Alanine--tRNA ligase, mitochondrial (AlaRS-m), Drosophila melanogaster [Q9VRJ1]

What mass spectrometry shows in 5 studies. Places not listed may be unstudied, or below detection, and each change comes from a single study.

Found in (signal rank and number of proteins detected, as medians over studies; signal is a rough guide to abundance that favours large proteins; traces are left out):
* S2R+ cells | rank 1700 of 4200 (1 study)
* flight muscle | rank 1400 of 2200 (1 study)
* larva | rank 3500 of 5000 (1 study)
* prepupa | rank 4500 of 6900 (1 study)

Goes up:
* fat body of third instar Drosophila melanogaster larvae | POLγ exonuclease-deficient mtDNA mutator vs tamas wild-type control | 2.2-fold (n=4)
* dissected guts of adult male Drosophila melanogaster | P. entomophila infection (16 h) vs uninfected | quantified only in male 16 h infected (n=5)
* dissected guts of adult female Drosophila melanogaster | P. entomophila infection (16 h) vs uninfected | quantified only in female 16 h infected (n=5)